Aedes aegypti Prohibitin (5571854)

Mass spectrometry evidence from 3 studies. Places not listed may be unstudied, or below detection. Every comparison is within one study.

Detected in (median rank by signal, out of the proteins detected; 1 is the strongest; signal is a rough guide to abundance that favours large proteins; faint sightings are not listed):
* midgut | #220 of 2900 (1 study)
* Aag-2 cells | #210 of 1400 (1 study)
* Aag-2 cells (Aedes aegypti with Chikungunya virus) | #200 of 1300 (1 study)
* embryo (Aedes aegypti with Wolbachia pipientis) | #190 of 1000 (1 study)
* testis (Aedes aegypti with Wolbachia pipientis) | #400 of 2400 (1 study)